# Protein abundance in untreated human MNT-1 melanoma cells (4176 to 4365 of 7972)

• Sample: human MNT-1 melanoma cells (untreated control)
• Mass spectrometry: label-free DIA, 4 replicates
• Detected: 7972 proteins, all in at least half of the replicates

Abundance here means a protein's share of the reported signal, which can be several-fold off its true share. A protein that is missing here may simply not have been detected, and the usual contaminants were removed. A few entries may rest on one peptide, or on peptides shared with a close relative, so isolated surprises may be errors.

| rank | symbol | protein name | share (ppm) |
| --- | --- | --- | --- |
| 4176 | SEC61A2 | Protein transport protein Sec61 subunit alpha isoform 2 | 20 |
| 4177 | COQ8B | Atypical kinase COQ8B, mitochondrial | 20 |
| 4178 | LRCH2 | Leucine-rich repeat and calponin homology domain-containing protein 2 | 20 |
| 4179 | TMEM177 | Transmembrane protein 177 | 20 |
| 4180 | SPAST | Spastin | 20 |
| 4181 | PPP3R2 | Calcineurin subunit B type 2 | 20 |
| 4182 | CAMLG | Guided entry of tail-anchored proteins factor CAMLG | 20 |
| 4183 | JMJD1C | Probable JmjC domain-containing histone demethylation protein 2C | 20 |
| 4184 | PRPF38B | Pre-mRNA-splicing factor 38B | 20 |
| 4185 | ARSA | Arylsulfatase A | 20 |
| 4186 | MICAL3 | [F-actin]-monooxygenase MICAL3 | 20 |
| 4187 | ZC3H7A | Zinc finger CCCH domain-containing protein 7A | 20 |
| 4188 | G6PC3 | Glucose-6-phosphatase 3 | 20 |
| 4189 | WIPI2 | WD repeat domain phosphoinositide-interacting protein 2 | 20 |
| 4190 | CLCN5 | H(+)/Cl(-) exchange transporter 5 | 20 |
| 4191 | ORC6 | Origin recognition complex subunit 6 | 20 |
| 4192 | HSPA4L | Heat shock 70 kDa protein 4L | 20 |
| 4193 | PDF | Peptide deformylase, mitochondrial | 20 |
| 4194 | ICAM1 | Intercellular adhesion molecule 1 | 20 |
| 4195 | KIF5C | Kinesin heavy chain isoform 5C | 20 |
| 4196 | MXRA7 | Matrix-remodeling-associated protein 7 | 20 |
| 4197 | FARS2 | Phenylalanine--tRNA ligase, mitochondrial | 20 |
| 4198 | CDKN2AIP | CDKN2A-interacting protein | 20 |
| 4199 | CTSH | Pro-cathepsin H | 20 |
| 4200 | LGMN | Legumain | 20 |
| 4201 | C8orf33 | UPF0488 protein C8orf33 | 20 |
| 4202 | POMP | Proteasome maturation protein | 20 |
| 4203 | NFX1 | Transcriptional repressor NF-X1 | 20 |
| 4204 | MAX | Protein max | 20 |
| 4205 | PMM1 | Phosphomannomutase 1 | 20 |
| 4206 | VPS11 | Vacuolar protein sorting-associated protein 11 homolog | 20 |
| 4207 | MDN1 | Midasin | 20 |
| 4208 | MED23 | Mediator of RNA polymerase II transcription subunit 23 | 20 |
| 4209 | DUSP4 | Dual specificity protein phosphatase 4 | 20 |
| 4210 | RETREG3 | Reticulophagy regulator 3 | 20 |
| 4211 | BORCS5 | BLOC-1-related complex subunit 5 | 20 |
| 4212 | TRAFD1 | TRAF-type zinc finger domain-containing protein 1 | 20 |
| 4213 | NANP | N-acylneuraminate-9-phosphatase | 20 |
| 4214 | RNF113A | E3 ubiquitin-protein ligase RNF113A | 20 |
| 4215 | PCID2 | PCI domain-containing protein 2 | 20 |
| 4216 | RAB11FIP5 | Rab11 family-interacting protein 5 | 20 |
| 4217 | COG1 | Conserved oligomeric Golgi complex subunit 1 | 20 |
| 4218 | ZGPAT | Zinc finger CCCH-type with G patch domain-containing protein | 20 |
| 4219 | C1orf174 | UPF0688 protein C1orf174 | 20 |
| 4220 | MPHOSPH8 | M-phase phosphoprotein 8 | 20 |
| 4221 | TNFRSF10B | Tumor necrosis factor receptor superfamily member 10B | 20 |
| 4222 | COG4 | Conserved oligomeric Golgi complex subunit 4 | 20 |
| 4223 | PYGM | Glycogen phosphorylase, muscle form | 20 |
| 4224 | SMG9 | Nonsense-mediated mRNA decay factor SMG9 | 20 |
| 4225 | GATC | Glutamyl-tRNA(Gln) amidotransferase subunit C, mitochondrial | 20 |
| 4226 | ANAPC4 | Anaphase-promoting complex subunit 4 | 20 |
| 4227 | SPIRE1 | Protein spire homolog 1 | 19 |
| 4228 | MRPL57 | Large ribosomal subunit protein mL63 | 19 |
| 4229 | ENTPD1 | Ectonucleoside triphosphate diphosphohydrolase 1 | 19 |
| 4230 | ASDURF | ASNSD1 upstream open reading frame protein | 19 |
| 4231 | ISY1 | Pre-mRNA-splicing factor ISY1 homolog | 19 |
| 4232 | UTP25 | U3 small nucleolar RNA-associated protein 25 homolog | 19 |
| 4233 | RBM27 | RNA-binding protein 27 | 19 |
| 4234 | PLEKHB2 | Pleckstrin homology domain-containing family B member 2 | 19 |
| 4235 | HMG20A | High mobility group protein 20A | 19 |
| 4236 | MTMR1 | Phosphatidylinositol-3-phosphate phosphatase MTMR1 | 19 |
| 4237 | YJU2 | Splicing factor YJU2 | 19 |
| 4238 | QSER1 | Glutamine and serine-rich protein 1 | 19 |
| 4239 | DRAP1 | Dr1-associated corepressor | 19 |
| 4240 | GNB1L | Guanine nucleotide-binding protein subunit beta-like protein 1 | 19 |
| 4241 | THEM6 | Protein THEM6 | 19 |
| 4242 | PROS1 | Vitamin K-dependent protein S | 19 |
| 4243 | MED12 | Mediator of RNA polymerase II transcription subunit 12 | 19 |
| 4244 | STK38 | Serine/threonine-protein kinase 38 | 19 |
| 4245 | PRMT7 | Protein arginine N-methyltransferase 7 | 19 |
| 4246 | POLG | DNA polymerase subunit gamma-1 | 19 |
| 4247 | TMEM128 | Transmembrane protein 128 | 19 |
| 4248 | SDHC | Succinate dehydrogenase cytochrome b560 subunit, mitochondrial | 19 |
| 4249 | GUF1 | Translation factor GUF1, mitochondrial | 19 |
| 4250 | TIMM29 | Mitochondrial import inner membrane translocase subunit Tim29 | 19 |
| 4251 | RPL26L1 | Ribosomal protein uL24-like | 19 |
| 4252 | ERI1 | 3'-5' exoribonuclease 1 | 19 |
| 4253 | DPH1 | 2-(3-amino-3-carboxypropyl)histidine synthase subunit 1 | 19 |
| 4254 | NSD3 | Histone-lysine N-methyltransferase NSD3 | 19 |
| 4255 | ZMYND8 | MYND-type zinc finger-containing chromatin reader ZMYND8 | 19 |
| 4256 | CBL | E3 ubiquitin-protein ligase CBL | 19 |
| 4257 | MAGED4 | Melanoma-associated antigen D4 | 19 |
| 4258 | GLUD2 | Glutamate dehydrogenase 2, mitochondrial | 19 |
| 4259 | NEFL | Neurofilament light polypeptide | 19 |
| 4260 | THYN1 | Thymocyte nuclear protein 1 | 19 |
| 4261 | SGPP1 | Sphingosine-1-phosphate phosphatase 1 | 19 |
| 4262 | CNOT3 | CCR4-NOT transcription complex subunit 3 | 19 |
| 4263 | ABCC4 | ATP-binding cassette sub-family C member 4 | 19 |
| 4264 | RABL2A/RABL2B | Rab-like protein 2A | 19 |
| 4265 | PCBD2 | Pterin-4-alpha-carbinolamine dehydratase 2 | 19 |
| 4266 | YIPF5 | Protein YIPF5 | 19 |
| 4267 | GPC1 | Glypican-1 | 19 |
| 4268 | BRAT1 | Integrator complex assembly factor BRAT1 | 19 |
| 4269 | DHX37 | Probable ATP-dependent RNA helicase DHX37 | 19 |
| 4270 | CTNNBIP1 | Beta-catenin-interacting protein 1 | 19 |
| 4271 | PYCR3 | Pyrroline-5-carboxylate reductase 3 | 19 |
| 4272 | SARS2 | Serine--tRNA ligase, mitochondrial | 19 |
| 4273 | CRBN | Protein cereblon | 19 |
| 4274 | ERF | ETS domain-containing transcription factor ERF | 19 |
| 4275 | RIOK3 | Serine/threonine-protein kinase RIO3 | 19 |
| 4276 | MRTFB | Myocardin-related transcription factor B | 19 |
| 4277 | MADD | MAP kinase-activating death domain protein | 19 |
| 4278 | FTSJ1 | tRNA (cytidine(32)/guanosine(34)-2'-O)-methyltransferase | 19 |
| 4279 | TATDN1 | Deoxyribonuclease TATDN1 | 19 |
| 4280 | GRAMD4 | GRAM domain-containing protein 4 | 19 |
| 4281 | XPC | DNA repair protein complementing XP-C cells | 19 |
| 4282 | GOLGA7 | Golgin subfamily A member 7 | 19 |
| 4283 | KCTD21 | BTB/POZ domain-containing protein KCTD21 | 19 |
| 4284 | ZNF280C | Zinc finger protein 280C | 19 |
| 4285 | UGCG | Ceramide glucosyltransferase | 19 |
| 4286 | NAA30 | N-alpha-acetyltransferase 30 | 19 |
| 4287 | SLC5A6 | Sodium-dependent multivitamin transporter | 19 |
| 4288 | SEPTIN8 | Septin-8 | 19 |
| 4289 | ARK2N | Protein ARK2N | 19 |
| 4290 | TRAF6 | TNF receptor-associated factor 6 | 19 |
| 4291 | DLGAP5 | Disks large-associated protein 5 | 19 |
| 4292 | COX15 | Heme A synthase COX15 | 19 |
| 4293 | LEO1 | RNA polymerase-associated protein LEO1 | 19 |
| 4294 | XIAP | E3 ubiquitin-protein ligase XIAP | 19 |
| 4295 | FIRRM | FIGNL1-interacting regulator of recombination and mitosis | 19 |
| 4296 | ANKRD44 | Serine/threonine-protein phosphatase 6 regulatory ankyrin repeat subunit B | 19 |
| 4297 | NUDT16L1 | Tudor-interacting repair regulator protein | 19 |
| 4298 | GRK2 | Beta-adrenergic receptor kinase 1 | 19 |
| 4299 | MDC1 | Mediator of DNA damage checkpoint protein 1 | 19 |
| 4300 | XXYLT1 | Xyloside xylosyltransferase 1 | 19 |
| 4301 | INTS12 | Integrator complex subunit 12 | 19 |
| 4302 | ZC3H13 | Zinc finger CCCH domain-containing protein 13 | 19 |
| 4303 | ZNF593 | Zinc finger protein 593 | 19 |
| 4304 | SNX29 | Sorting nexin-29 | 19 |
| 4305 | RELCH | RAB11-binding protein RELCH | 19 |
| 4306 | RALGAPA2 | Ral GTPase-activating protein subunit alpha-2 | 19 |
| 4307 | DMAC2L | ATP synthase subunit s, mitochondrial | 19 |
| 4308 | EML3 | Echinoderm microtubule-associated protein-like 3 | 19 |
| 4309 | RAB43 | Ras-related protein Rab-43 | 19 |
| 4310 | INTS8 | Integrator complex subunit 8 | 19 |
| 4311 | ECSIT | Evolutionarily conserved signaling intermediate in Toll pathway, mitochondrial | 19 |
| 4312 | HSPA1L | Heat shock 70 kDa protein 1-like | 19 |
| 4313 | CPTP | Ceramide-1-phosphate transfer protein | 19 |
| 4314 | TRIM26 | Tripartite motif-containing protein 26 | 19 |
| 4315 | NMRAL1 | NmrA-like family domain-containing protein 1 | 19 |
| 4316 | LTV1 | Protein LTV1 homolog | 19 |
| 4317 | POLRMT | DNA-directed RNA polymerase, mitochondrial | 19 |
| 4318 | PACSIN3 | Protein kinase C and casein kinase substrate in neurons protein 3 | 19 |
| 4319 | KATNAL1 | Katanin p60 ATPase-containing subunit A-like 1 | 19 |
| 4320 | WDCP | WD repeat and coiled-coil-containing protein | 19 |
| 4321 | PIP4K2B | Phosphatidylinositol 5-phosphate 4-kinase type-2 beta | 19 |
| 4322 | GIGYF2 | GRB10-interacting GYF protein 2 | 19 |
| 4323 | TPX2 | Targeting protein for Xklp2 | 19 |
| 4324 | EURL | Protein EURL homolog | 19 |
| 4325 | MACIR | Macrophage immunometabolism regulator | 19 |
| 4326 | PXN | Paxillin | 19 |
| 4327 | LRRC8A | Volume-regulated anion channel subunit LRRC8A | 19 |
| 4328 | GXYLT1 | Glucoside xylosyltransferase 1 | 19 |
| 4329 | ACBD5 | Acyl-CoA-binding domain-containing protein 5 | 19 |
| 4330 | NSUN4 | 5-cytosine rRNA methyltransferase NSUN4 | 19 |
| 4331 | VPS26B | Vacuolar protein sorting-associated protein 26B | 18 |
| 4332 | RLIG1 | RNA ligase 1 | 18 |
| 4333 | ATG101 | Autophagy-related protein 101 | 18 |
| 4334 | TEX30 | Testis-expressed protein 30 | 18 |
| 4335 | PDPK1 | 3-phosphoinositide-dependent protein kinase 1 | 18 |
| 4336 | ISCA1 | Iron-sulfur cluster assembly 1 homolog, mitochondrial | 18 |
| 4337 | TACC3 | Transforming acidic coiled-coil-containing protein 3 | 18 |
| 4338 | TKFC | Triokinase/FMN cyclase | 18 |
| 4339 | SLC29A1 | Equilibrative nucleoside transporter 1 | 18 |
| 4340 | CHAC2 | Glutathione-specific gamma-glutamylcyclotransferase 2 | 18 |
| 4341 | SLC25A17 | Peroxisomal membrane protein PMP34 | 18 |
| 4342 | ZFP91 | E3 ubiquitin-protein ligase ZFP91 | 18 |
| 4343 | FAM8A1 | Protein FAM8A1 | 18 |
| 4344 | RBM26 | RNA-binding protein 26 | 18 |
| 4345 | DSCC1 | Sister chromatid cohesion protein DCC1 | 18 |
| 4346 | CDC40 | Pre-mRNA-processing factor 17 | 18 |
| 4347 | LTN1 | E3 ubiquitin-protein ligase listerin | 18 |
| 4348 | SIRT5 | NAD-dependent protein deacylase sirtuin-5, mitochondrial | 18 |
| 4349 | ITSN1 | Intersectin-1 | 18 |
| 4350 | RAI14 | Ankycorbin | 18 |
| 4351 | DERL2 | Derlin-2 | 18 |
| 4352 | ZHX1 | Zinc fingers and homeoboxes protein 1 | 18 |
| 4353 | RBM34 | RNA-binding protein 34 | 18 |
| 4354 | PALM | Paralemmin-1 | 18 |
| 4355 | SYNJ1 | Synaptojanin-1 | 18 |
| 4356 | AP3B2 | AP-3 complex subunit beta-2 | 18 |
| 4357 | NIPBL | Nipped-B-like protein | 18 |
| 4358 | TRAK2 | Trafficking kinesin-binding protein 2 | 18 |
| 4359 | WDR45 | WD repeat domain phosphoinositide-interacting protein 4 | 18 |
| 4360 | NT5C3B | 7-methylguanosine phosphate-specific 5'-nucleotidase | 18 |
| 4361 | PLOD2 | Procollagen-lysine,2-oxoglutarate 5-dioxygenase 2 | 18 |
| 4362 | SMAD2 | Mothers against decapentaplegic homolog 2 | 18 |
| 4363 | DESI1 | Desumoylating isopeptidase 1 | 18 |
| 4364 | ERCC4 | DNA repair endonuclease XPF | 18 |
| 4365 | NSUN6 | tRNA (cytosine(72)-C(5))-methyltransferase NSUN6 | 18 |